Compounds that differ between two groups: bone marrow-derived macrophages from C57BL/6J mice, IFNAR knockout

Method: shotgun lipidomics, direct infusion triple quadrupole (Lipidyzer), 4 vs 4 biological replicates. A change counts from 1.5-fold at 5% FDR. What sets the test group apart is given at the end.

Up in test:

| metabolite | fold change | consistent replicates | q |
| --- | --- | --- | --- |
| TG 22:4_34:1 | 1.8x | 4/4 | 0.003 |
| TG 18:1_40:4 | 1.8x | 4/4 | 0.002 |
| TG 18:0_40:6 | 1.7x | 4/4 | 0.003 |
| TG 20:3_32:0 | 1.7x | 4/4 | 0.003 |
| TG 22:4_34:0 | 1.7x | 4/4 | 0.007 |
| TG 18:1_40:1 | 1.7x | 4/4 | 0.002 |
| TG 18:1_37:3 | 1.7x | 4/4 | 0.002 |
| TG 16:0_40:4 | 1.7x | 4/4 | 0.006 |
| TG 20:3_34:1 | 1.7x | 4/4 | 0.002 |
| CE 22:1 | 1.7x | 4/4 | 0.004 |
| TG 22:6_33:1 | 1.7x | 4/4 | 0.002 |
| TG 18:1_40:6 | 1.7x | 4/4 | 0.003 |
| TG 18:1_38:4 | 1.6x | 4/4 | 0.002 |
| TG 22:5_36:2 | 1.6x | 4/4 | 0.004 |
| TG 18:1_40:2 | 1.6x | 4/4 | 0.002 |
| TG 18:0_40:7 | 1.6x | 4/4 | 0.002 |
| TG 20:4_34:1 | 1.6x | 4/4 | 0.004 |
| TG 16:1_38:4 | 1.6x | 4/4 | 0.007 |
| TG 22:5_36:1 | 1.6x | 4/4 | 0.003 |
| TG 18:1_40:5 | 1.6x | 4/4 | 0.003 |
| TG 22:5_34:1 | 1.6x | 4/4 | 0.002 |
| TG 16:0_38:4 | 1.6x | 4/4 | 0.004 |
| TG 18:1_37:4 | 1.6x | 4/4 | 0.003 |
| TG 16:0_40:5 | 1.6x | 4/4 | 0.003 |
| TG 18:1_38:6 | 1.5x | 4/4 | 0.01 |
| TG 16:0_37:4 | 1.5x | 4/4 | 0.006 |
| TG 16:0_40:1 | 1.5x | 4/4 | 0.003 |
| TG 16:1_35:2 | 1.5x | 4/4 | 0.006 |
| TG 20:1_36:3 | 1.5x | 4/4 | 0.008 |
| TG 18:0_38:5 | 1.5x | 4/4 | 0.003 |
| TG 16:0_40:3 | 1.5x | 4/4 | 0.006 |
| TG 20:2_36:2 | 1.5x | 4/4 | 0.004 |
| TG 20:4_33:1 | 1.5x | 4/4 | 0.02 |

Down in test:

| name | fold change | consistent replicates | q |
| --- | --- | --- | --- |
| LPC 16:1 | 1.6x | 4/4 | 0.002 |
| TG 20:5_36:2 | 1.6x | 4/4 | 0.006 |
| LPC 18:1 | 1.5x | 4/4 | 0.002 |

The comparison: TLR3 ligand vs untreated, in IFNAR knockout cells. Bone marrow-derived macrophages from C57BL/6J mice lacking the type I interferon receptor were exposed to a TLR3 ligand for 48 h or left untreated. TLR3 senses double-stranded RNA and signals through TRIF. In wild-type cells it triggers interferon-beta release that feeds back on IFNAR, a loop these cells lack. Lipids were quantified by direct-infusion shotgun lipidomics.

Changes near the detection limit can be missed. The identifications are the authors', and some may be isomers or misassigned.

Changes are modest, mostly under 2-fold, and center on triacylglycerols carrying long polyunsaturated chains such as 20:4, 22:4 and 22:5. Lysophosphatidylcholines 16:1 and 18:1 are slightly lower.